## PC 41:7

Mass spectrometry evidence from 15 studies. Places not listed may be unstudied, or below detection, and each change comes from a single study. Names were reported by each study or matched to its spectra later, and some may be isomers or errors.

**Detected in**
liver (Mus musculus)  2 studies
basal ganglia (Mus musculus)  2 studies
cerebellum (Mus musculus)  2 studies
cerebral cortex (Mus musculus)  2 studies
hippocampus (Mus musculus)  2 studies
hypothalamus (Mus musculus)  2 studies
medulla (Mus musculus)  2 studies
midbrain (Mus musculus)  2 studies
olfactory bulb (Mus musculus)  2 studies
pons (Mus musculus)  2 studies
thalamus (Mus musculus)  2 studies
heart (Mus musculus)  2 studies
skeletal muscle (Danio rerio)  1 study
A375 cells (Homo sapiens)  1 study
MIA PaCa-2 cells (Homo sapiens)  1 study
adrenal gland (Mus musculus)  1 study
brown adipose tissue (Mus musculus)  1 study
ear skin (Mus musculus)  1 study
kidney (Mus musculus)  1 study
skeletal muscle (Mus musculus)  1 study
small intestine (Mus musculus)  1 study
testis (Mus musculus)  1 study
blood serum (Mus musculus)  1 study
mPDAC1 cells (Mus musculus)  1 study
pancreatic cancer cells (Mus musculus)  1 study
blood serum (Rattus norvegicus)  1 study
blood plasma (Rattus norvegicus)  1 study
hippocampus (Rattus norvegicus)  1 study
gastrocnemius muscle (Rattus norvegicus)  1 study
heart (Rattus norvegicus)  1 study
liver (Rattus norvegicus)  1 study

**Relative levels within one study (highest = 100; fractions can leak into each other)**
Mus musculus: cerebellum 100, medulla 91, pons 84, thalamus 83, down to hippocampus 18

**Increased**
serum of adult male C57BL/6 mice; deoxycholic acid in drinking water vs plain water, both on chow diet: 1.7× (n=11)
liver of 8-10 week old male C57BL/6J mice; Fads2 knockout vs wild type: 1.5× (n=3)
testis of 8-10 week old male C57BL/6J mice; Fads2 knockout vs wild type: 4.6× (n=3)

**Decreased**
plasma of female mice with experimental autoimmune encephalomyelitis; lauric acid-rich diet vs normal chow, both with vehicle: 2.3× (n=9)
serum of 250-day-old female mice; high fat diet vs control diet, in Chchd10 S55L mutant mice: 2.9× (n=6)
liver of female fat-1 transgenic mice fed a high-fat diet; ethanol binge (5 g/kg, 9 h) vs saline, fat-1 mice on a high-fat diet: 2× (n=7)
KrasG12D; Trp53-null mouse pancreatic ductal adenocarcinoma cells (mPDAC1) cultured in RPMI-1640; lipid-depleted vs lipid-replete serum, in RPMI: 2.7× (n=3)

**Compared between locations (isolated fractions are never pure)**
brain regions of 92-week-old wild-type C57BL/6N mice; hippocampus vs cerebral cortex: 2.3× lower (n=16)